# Mycobacterium tuberculosis clpB Chaperone protein ClpB [P9WPD1]

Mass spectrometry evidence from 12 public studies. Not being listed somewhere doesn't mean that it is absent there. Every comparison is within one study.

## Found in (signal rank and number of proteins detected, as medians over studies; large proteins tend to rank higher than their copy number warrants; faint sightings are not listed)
- cultured cells | rank 100 of 2000 (11 studies, middle half 70 to 140)

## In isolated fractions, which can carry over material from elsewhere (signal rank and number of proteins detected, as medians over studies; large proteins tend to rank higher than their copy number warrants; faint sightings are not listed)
- cultured cells, culture medium | rank 94 of 760 (2 studies, 44 to 140)

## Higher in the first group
- Mycobacterium tuberculosis H37Rv cultures in Sauton's medium | zinc-limited vs zinc-replete medium | 2.1x (n=3)

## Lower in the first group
- culture filtrate of Mycobacterium tuberculosis clinical isolate S169 cultures | acid stress pH 4.5 vs pH 6.5 | 2.1x (n=3)